## RNASE4 Ribonuclease 4, Bos taurus [P15467]

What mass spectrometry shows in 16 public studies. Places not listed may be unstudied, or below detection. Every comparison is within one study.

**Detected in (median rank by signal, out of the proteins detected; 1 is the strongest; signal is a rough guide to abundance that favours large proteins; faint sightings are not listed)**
* Brie cheese (microbial community with Bos taurus); no. 35 of 1400 (1 study)
* yogurt (microbial community with Bos taurus); no. 41 of 580 (1 study)
* milk; no. 37 of 400 (3 studies, 36 to 70)
* sour cream (microbial community with Bos taurus); no. 38 of 400 (1 study)
* cottage cheese (microbial community with Bos taurus); no. 54 of 700 (1 study)
* kefir (microbial community with Bos taurus); no. 52 of 390 (1 study)
* milk (Bos mutus with Bos taurus); no. 54 of 410 (1 study)
* vitreous humor; no. 160 of 1200 (1 study)
* long bone; no. 63 of 90 (1 study)
* sperm; no. 340 of 1600 (2 studies, 200 to 490)
* milk somatic cells; no. 360 of 1500 (1 study)
* submandibular gland; no. 690 of 3100 (1 study)
* rumen wall; no. 310 of 560 (1 study)
* liver; no. 460 of 720 (1 study)
* corpus luteum; no. 1200 of 1700 (1 study)
* rumen epithelium; no. 1600 of 3000 (1 study)
* kidney; no. 2700 of 5200 (1 study)

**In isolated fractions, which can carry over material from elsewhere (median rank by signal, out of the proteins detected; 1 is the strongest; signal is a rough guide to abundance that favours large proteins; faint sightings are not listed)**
* articular cartilage, culture medium; no. 42 of 470 (1 study)
* infant formula, extracellular vesicles; no. 59 of 480 (1 study)
* milk, extracellular vesicles; no. 63 of 490 (1 study)
* seminal plasma, extracellular vesicles; no. 240 of 1800 (1 study)

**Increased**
* estrous cycle day 8-12 vs day 5-7 — corpus luteum of German Fleckvieh dairy cows — 1.6× (n=8)

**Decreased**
* TNFα/IL-6/sIL-6R cytokines vs untreated — culture medium of knee articular cartilage explants from 1-2-week-old calves — 1.8× (n=3)
* dexamethasone vs untreated — culture medium of knee articular cartilage explants from 1-2-week-old calves — 1.7× (n=3)
* 5 days of high-intensity feed restriction vs before restriction — skimmed milk of mid-lactation Holstein cows — 1.5× (n=8)